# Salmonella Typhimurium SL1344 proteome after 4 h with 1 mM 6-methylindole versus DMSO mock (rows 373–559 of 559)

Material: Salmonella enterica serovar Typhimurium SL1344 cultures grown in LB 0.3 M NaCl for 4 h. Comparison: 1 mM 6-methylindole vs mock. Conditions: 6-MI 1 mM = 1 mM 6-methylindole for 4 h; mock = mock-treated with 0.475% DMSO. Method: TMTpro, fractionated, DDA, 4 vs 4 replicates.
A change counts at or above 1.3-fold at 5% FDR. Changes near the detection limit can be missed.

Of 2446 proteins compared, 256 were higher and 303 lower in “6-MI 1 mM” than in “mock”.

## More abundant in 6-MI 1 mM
  FQ312003.1_prot_CBW17853.1_1758 (PTS system, mannose-specific IIAB component)  1.4x, 4/4 agree, q=0.004
  kefB (glutathione-regulated potassium-efflux system protein (K(+)/H(+)antiporter))  1.4x, 4/4 agree, q=0.02
  ldhA (D-lactate dehydrogenase)  1.4x, 4/4 agree, q=0.0004
  ndk (nucleoside diphosphate kinase (ndk))  1.4x, 4/4 agree, q=0.002
  tpx (Probable thiol peroxidase)  1.4x, 4/4 agree, q=0.001
  clpB (ClpB protein (heat shock pr)  1.4x, 4/4 agree, q=0.0005
  hpaE (5-carboxymethyl-2-hydroxymuconate semialdehyde dehydrogenase (ec 1.2.1.-) (chms dehy)  1.4x, 4/4 agree, q=0.0007
  exbD (biopolymer transport ExbD protein)  1.4x, 3/3 agree, q=0.01
  mioC (MioC protein)  1.4x, 4/4 agree, q=0.007
  yecO (conserved hypothetical protein)  1.4x, 4/4 agree, q=0.005
  FQ312003.1_prot_CBW17282.1_1183 (hypothetical heat shock protein)  1.4x, 4/4 agree, q=0.04
  yffH (conserved hypothetical protein)  1.4x, 4/4 agree, q=0.002
  fic (cell filamentation protein Fic)  1.4x, 4/4 agree, q=0.003
  fadI (hypothetical 3-ketoacyl-CoA thiolase)  1.4x, 4/4 agree, q=0.002
  apbA (2-dehydropantoate 2-reductase)  1.4x, 3/3 agree, q=0.03
  gntK (hypothetical gluconokinase)  1.4x, 4/4 agree, q=0.002
  yjgB (hypothetical alcohol dehydrogenase)  1.4x, 4/4 agree, q=0.001
  udhA (possible pyridine nucleotide-disulphide oxidoreductase)  1.4x, 4/4 agree, q=0.001
  nuoG (NADH dehydrogenase I chain G)  1.4x, 4/4 agree, q=0.0005
  wrbA (trp repressor binding protein)  1.4x, 4/4 agree, q=0.002
  tolC (outer membrane protein TolC precursor)  1.4x, 4/4 agree, q=0.004
  pgi (glucose-6-phosphate isomerase)  1.4x, 4/4 agree, q=0.001
  nfi (hypothetical endonuclease)  1.4x, 4/4 agree, q=0.002
  dps (DNA protection during starvation protein)  1.4x, 4/4 agree, q=0.009
  ygdR (possible lipoprotein)  1.4x, 4/4 agree, q=0.008
  yghU (possible transferase)  1.4x, 4/4 agree, q=0.003
  yheT (conserved hypothetical protein)  1.4x, 4/4 agree, q=0.006
  rpoS (RNA polymerase sigma subuni)  1.4x, 4/4 agree, q=0.003
  aldB (aldehyde dehydrogenase B)  1.4x, 4/4 agree, q=0.001
  uvrB (excision nuclease ABC subunit B)  1.4x, 4/4 agree, q=0.001
  pepB (Peptidase B)  1.4x, 4/4 agree, q=0.0006
  hemF (Coproporphyrinogen III oxidase, aerobic)  1.3x, 4/4 agree, q=0.01
  gapA (glyceraldehyde 3-phosphate dehydrogenase A)  1.3x, 4/4 agree, q=0.002
  osmE (osmotically inducible lipoprotein E precursor)  1.3x, 4/4 agree, q=0.0009
  yiaD (hypothetical outer membrane protein)  1.3x, 4/4 agree, q=0.005
  yggG (conserved hypothetical protein)  1.3x, 4/4 agree, q=0.02
  pncB (nicotinate phosphoribosyltransferase (ec 2.4.2.11) (naprtase))  1.3x, 4/4 agree, q=0.002
  purT (phosphoribosylglycinamide formyltransferase 2)  1.3x, 4/4 agree, q=0.003
  fadD (long-chain-fatty-acid--CoA ligase)  1.3x, 4/4 agree, q=0.005
  priC (primosomal replication protein N)  1.3x, 4/4 agree, q=0.007
  pepD (aminoacyl-histidine dipeptidase precursor)  1.3x, 4/4 agree, q=0.005
  ydhD (conserved hypothetical protein)  1.3x, 4/4 agree, q=0.005
  sseK1 (Type III secretion system effector protein)  1.3x, 4/4 agree, q=0.03
  yeaO (predicted bacteriophage protein)  1.3x, 3/3 agree, q=0.008
  menG (menaquinone biosynthesis protein)  1.3x, 4/4 agree, q=0.007
  cfa (cyclopropane-fatty-acyl-phospholipid synthase)  1.3x, 4/4 agree, q=0.03
  baeS (hypothetical two-component system sensor kinase)  1.3x, 4/4 agree, q=0.03
  yehZ (hypothetical periplasmic protein)  1.3x, 4/4 agree, q=0.004
  proX (glycine betaine-binding periplasmic protein precursor)  1.3x, 4/4 agree, q=0.009
  mdoG (Glucans biosynthesis protein G precursor.)  1.3x, 4/4 agree, q=0.006
  yegD (conserved hypothetical protein)  1.3x, 4/4 agree, q=0.008
  exbB (biopolymer transport ExbB protein)  1.3x, 4/4 agree, q=0.004
  ybaO (hypothetical transcriptional regulator)  1.3x, 4/4 agree, q=0.02
  ydcW (hypothetical aldehyde dehydrogenase)  1.3x, 4/4 agree, q=0.002
  yajO (hypothetical oxidoreductase)  1.3x, 4/4 agree, q=0.01
  ycgB (conserved hypothetical protein)  1.3x, 3/3 agree, q=0.01
  mutT (7,8-dihydro-8-oxoguanine-triphosphatase)  1.3x, 4/4 agree, q=0.004
  acrR (potential acrAB operon repressor)  1.3x, 4/4 agree, q=0.007
  malF (maltose transport inner membrane protein)  1.3x, 4/4 agree, q=0.004
  hisG (ATP phosphoribosyltransferase)  1.3x, 4/4 agree, q=0.02
  folA (dihydrofolate reductase type I)  1.3x, 4/4 agree, q=0.005
  apaG (CorD protein)  1.3x, 4/4 agree, q=0.005
  hslS (heat shock protein B)  1.3x, 4/4 agree, q=0.009
  argT (lysine-arginine-ornithine-binding periplasmic protein precursor)  1.3x, 4/4 agree, q=0.005
  mliC (lipoprotein)  1.3x, 4/4 agree, q=0.007
  lpxK (tetraacyldisaccharide 4'-kinase)  1.3x, 4/4 agree, q=0.02
  dkgA (2,5-diketo-D-gluconic acid reductase A)  1.3x, 4/4 agree, q=0.003
  frsA (conserved hypothetical protein)  1.3x, 4/4 agree, q=0.004
  fumA (Fumarate hydratase class I, aerobic)  1.3x, 4/4 agree, q=0.001
  ldcA (conserved hypothetical protein)  1.3x, 4/4 agree, q=0.004

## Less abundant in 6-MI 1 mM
  fliG (flagellar motor switch protein FliG)  1.5x, 4/4 agree, q=0.001
  FQ312003.1_prot_CBW19657.1_3567 (L-asparginase)  1.5x, 2/2 agree, q=0.009
  tdcG (L-serine dehydratase)  1.5x, 4/4 agree, q=0.001
  flgL (flagellar hook-associated protein 3)  1.5x, 4/4 agree, q=0.002
  ybfN (hypothetical lipoprotein)  1.5x, 3/3 agree, q=0.02
  ansB (L-asparaginase)  1.5x, 4/4 agree, q=0.0003
  yihD (conserved hypothetical protein)  1.5x, 4/4 agree, q=0.003
  agp (glucose-1-phosphatase precursor (G1Pase), secreted)  1.5x, 4/4 agree, q=0.0008
  ychM (hypothetical sulphate transporter)  1.5x, 4/4 agree, q=0.003
  SC4B5.11c (hypothetical formate dehydrogenase H)  1.5x, 2/2 agree, q=0.03
  ycbB (hypothetical exported protein)  1.5x, 4/4 agree, q=0.0008
  cbiJ (cobalt-precorrin-6a reductase (ec 1.3.1.-))  1.5x, 4/4 agree, q=0.006
  cysH (Phosphoadenosine phosphosulfate reductase)  1.5x, 2/2 agree, q=0.01
  dctA (C4-dicarboxylate transport protein)  1.5x, 4/4 agree, q=0.02
  aspA (aspartate ammonia-lyase)  1.5x, 4/4 agree, q=0.0006
  garRb (2-hydroxy-3-oxopropionate reductase)  1.5x, 4/4 agree, q=0.002
  ftn (ferritin)  1.5x, 4/4 agree, q=0.007
  ybjX (hypothetical virK protein)  1.5x, 4/4 agree, q=0.01
  mglA (galactoside transport atp-binding protein mgla)  1.5x, 4/4 agree, q=0.001
  modA (molybdate-binding periplasmic protein precursor)  1.5x, 4/4 agree, q=0.002
  yeeI (conserved hypothetical protein)  1.5x, 4/4 agree, q=0.001
  FQ312003.1_prot_CBW17331.1_1232 (hypothetical exported protein)  1.5x, 2/2 agree, q=0.03
  pyrB (aspartate carbamoyltransferase catalytic subunit)  1.5x, 4/4 agree, q=0.002
  ribB (3,4-dihydroxy-2-butanone 4-phosphate synthase)  1.5x, 4/4 agree, q=0.003
  pckA (phosphoenolpyruvate carboxykinase)  1.5x, 4/4 agree, q=0.0003
  FQ312003.1_prot_CBW16943.1_844 (hypothetical membrane protein)  1.4x, 4/4 agree, q=0.006
  idnO (gluconate 5-dehydrogenase (ec 1.1.1.69) (5-keto-d-gluconate 5-reductase))  1.4x, 3/3 agree, q=0.009
  fliD (flagellar hook associated protein (FliD))  1.4x, 4/4 agree, q=0.001
  yigQ (hypothetical exported protein)  1.4x, 4/4 agree, q=0.02
  ydcP (hypothetical peptidase)  1.4x, 4/4 agree, q=0.001
  fliF (flagellar basal-body M-ring protein)  1.4x, 4/4 agree, q=0.006
  carB (carbamoyl-phosphate synthase)  1.4x, 4/4 agree, q=0.0008
  yjhP (conserved hypothetical protein)  1.4x, 4/4 agree, q=0.001
  cpdB (2',3'-cyclic-nucleotide 2'-phosphodiesterase)  1.4x, 4/4 agree, q=0.004
  mtgA (monofunctional biosynthetic peptidoglycan transglycosylase)  1.4x, 4/4 agree, q=0.01
  carA (carbamoyl-phosphate synthase small chain)  1.4x, 4/4 agree, q=0.0007
  FQ312003.1_prot_CBW20331.1_4244 (conserved hypothetical protein)  1.4x, 4/4 agree, q=0.005
  yjaH (conserved hypothetical protein)  1.4x, 4/4 agree, q=0.03
  cobT (Nicotinate-nucleotide--dimethylbenzimidazole phosphoribosyltransferase)  1.4x, 4/4 agree, q=0.0005
  lctP (L-lactate permease)  1.4x, 4/4 agree, q=0.02
  dedD (DedD protein)  1.4x, 3/3 agree, q=0.02
  gatY (tagatose-bisphosphate aldolase)  1.4x, 4/4 agree, q=0.003
  hyaA (hydrogenase-1 small subunit)  1.4x, 2/2 agree, q=0.04
  ushA (UDP-sugar hydrolase)  1.4x, 4/4 agree, q=0.005
  frdD (fumarate reductase complex subunit D)  1.4x, 4/4 agree, q=0.005
  yfiD (conserved hypothetical protein)  1.4x, 4/4 agree, q=0.0009
  sodB (superoxide dismutase)  1.4x, 4/4 agree, q=0.003
  FQ312003.1_prot_CBW19849.1_3760 (probable permease)  1.4x, 4/4 agree, q=0.001
  tsr (methyl-accepting chemotaxis protein)  1.4x, 4/4 agree, q=0.001
  nanE (hypothetical N-acetylmannosamine-6-phosphate 2-epimerase 2 (ec 5.1.3.9) (mannac-6-p epimerase 2))  1.4x, 4/4 agree, q=0.02
  putP (sodium/proline symporter (proline permease))  1.4x, 4/4 agree, q=0.006
  ydaO (conserved hypothetical protein)  1.4x, 4/4 agree, q=0.0009
  pflF (hypothetical formate acetyltransferase 3)  1.4x, 4/4 agree, q=0.006
  srfB (virulence protein)  1.4x, 4/4 agree, q=0.0007
  FQ312003.1_prot_CBW19265.1_3173 (disulfide isomerase)  1.4x, 3/3 agree, q=0.02
  ubiA (4-hydroxybenzoate octaprenyl transferase)  1.4x, 2/2 agree, q=0.04
  tqsA (hypothetical membrane protein)  1.4x, 4/4 agree, q=0.002
  yaeT (outer membrane protein precursor)  1.4x, 4/4 agree, q=0.001
  zntA (heavy metal-transporting ATPase)  1.4x, 4/4 agree, q=0.0006
  rpl20 (50S ribosomal protein L20. Chloroplast 50S ribosomal protein L20.)  1.4x, 4/4 agree, q=0.004
  hyaD2 (hydrogenase 1 maturation protease)  1.4x, 4/4 agree, q=0.01
  yifK (probable amino acid permease)  1.4x, 4/4 agree, q=0.008
  FQ312003.1_prot_CBW16422.1_322 (conserved hypothetical protein)  1.4x, 4/4 agree, q=0.008
  FQ312003.1_prot_CBW17022.1_923 (conserved hypothetical protein)  1.4x, 4/4 agree, q=0.002
  yhjL (hypothetical polysaccharide biosynthesis protein subunit C)  1.4x, 4/4 agree, q=0.005
  envE (hypothetical lipoprotein)  1.4x, 4/4 agree, q=0.02
  rpsQ (30S ribosomal subunit protein S17)  1.4x, 4/4 agree, q=0.001
  yieG (hypothetical membrane transport protein)  1.4x, 4/4 agree, q=0.03
  FQ312003.1_prot_CBW18540.1_2447 (hypothetical protein)  1.4x, 4/4 agree, q=0.003
  FQ312003.1_prot_CBW19710.1_3620 (hypothetical acetyltransferase)  1.4x, 4/4 agree, q=0.004
  edd (6-phosphogluconate dehydratase)  1.4x, 4/4 agree, q=0.001
  engA (GTP-binding protein engA.)  1.4x, 4/4 agree, q=0.0007
  ybaL (hypothetical transport protein)  1.4x, 4/4 agree, q=0.008
  hlpA (outer membrane protein OmpH precursor)  1.4x, 4/4 agree, q=0.003
  srfC (virulence protein)  1.4x, 4/4 agree, q=0.004
  rplV (50s ribosomal protein l22)  1.4x, 4/4 agree, q=0.0005
  ilvA (threonine deaminase)  1.4x, 4/4 agree, q=0.001
  rbsK (ribokinase)  1.3x, 4/4 agree, q=0.001
  mrr (Mrr restriction system protein)  1.3x, 4/4 agree, q=0.003
  hemA (Glutamyl-tRNA reductase)  1.3x, 4/4 agree, q=0.005
  ybhL (hypothetical membrane protein)  1.3x, 4/4 agree, q=0.01
  cspE (cold shock-like protein cspE)  1.3x, 4/4 agree, q=0.003
  mutH (DNA mismatch repair protein mutH)  1.3x, 4/4 agree, q=0.004
  FQ312003.1_prot_CBW16655.1_555 (conserved hypothetical protein)  1.3x, 3/3 agree, q=0.04
  hyaA2 (uptake hydrogenase small subunit)  1.3x, 4/4 agree, q=0.006
  leuA (2-isopropylmalate synthase)  1.3x, 4/4 agree, q=0.01
  hupB (DNA-binding protein HU-beta)  1.3x, 4/4 agree, q=0.001
  yqgE (conserved hypothetical protein)  1.3x, 4/4 agree, q=0.01
  citT (citrate carrier)  1.3x, 4/4 agree, q=0.02
  yfbS (hypothetical sodium/sulphate transporter)  1.3x, 4/4 agree, q=0.03
  yfeD (conserved hypothetical protein)  1.3x, 4/4 agree, q=0.007
  menA (menaquinone biosynthetic protein)  1.3x, 4/4 agree, q=0.04
  rpmG (50S ribosomal subunit protein L33)  1.3x, 4/4 agree, q=0.01
  FQ312003.1_prot_CBW18695.1_2603 (predicted bacteriophage protein)  1.3x, 4/4 agree, q=0.001
  slyA (Transcriptional regulator slyA.)  1.3x, 4/4 agree, q=0.005
  mgtA (Mg(2+) transport ATPase, P-type)  1.3x, 4/4 agree, q=0.006
  rffM (probable UDP-N-acetyl-D-mannosaminuronic acid transferase)  1.3x, 4/4 agree, q=0.04
  hypB (hydrogenase isoenzymes formation protein HypB)  1.3x, 4/4 agree, q=0.003
  ompS (outer membrane protein S1)  1.3x, 4/4 agree, q=0.004
  proY (proline-specific permease ProY)  1.3x, 4/4 agree, q=0.02
  glpT (glycerol-3-phosphate transporter)  1.3x, 4/4 agree, q=0.006
  hyaB2 (uptake hydrogenase-1 large subunit)  1.3x, 4/4 agree, q=0.001
  mipA (hypothetical outer membrane protein)  1.3x, 4/4 agree, q=0.002
  rpsL (30S ribosomal subunit protein S12)  1.3x, 4/4 agree, q=0.0009
  nusG (transcription antitermination protein)  1.3x, 4/4 agree, q=0.005
  rpmD (50S ribosomal subunit protein L30)  1.3x, 4/4 agree, q=0.002
  rpsK (30S ribosomal subunit protein S11)  1.3x, 4/4 agree, q=0.001
  apbE (thiamine biosynthesis protein)  1.3x, 4/4 agree, q=0.004
  menE (O-succinylbenzoic acid-CoA ligase)  1.3x, 4/4 agree, q=0.003
  nrdD (anaerobic ribonucleoside-triphosphate reductase)  1.3x, 4/4 agree, q=0.01
  fucI (L-fuculose isomerase)  1.3x, 4/4 agree, q=0.002
  hupA (histone like DNA-binding protein HU-alpha (NS2) (HU-2))  1.3x, 4/4 agree, q=0.003
  yjjI (conserved hypothetical protein)  1.3x, 4/4 agree, q=0.01
  rpoZ (DNA-directed RNA polymerase omega chain)  1.3x, 4/4 agree, q=0.002
  fliA (RNA polymerase sigma transc)  1.3x, 4/4 agree, q=0.02
  ttrS (hypothetical histidine kinase, two component regulatory protein)  1.3x, 4/4 agree, q=0.02
  bcsA (hypothetical polysaccharide biosynthesis protein catalytic subunit)  1.3x, 4/4 agree, q=0.02